**Os03g0411300 Expressed protein in Oryza sativa**

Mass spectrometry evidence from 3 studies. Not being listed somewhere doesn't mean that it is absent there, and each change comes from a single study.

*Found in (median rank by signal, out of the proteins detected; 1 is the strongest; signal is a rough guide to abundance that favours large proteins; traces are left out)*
  leaf | #660 of 7800 (3 studies, 120 to 3200)
  seed | #2500 of 6000 (1 study)

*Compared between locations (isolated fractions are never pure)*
  Oryza sativa | seed vs leaf | 5.1x lower (n=3)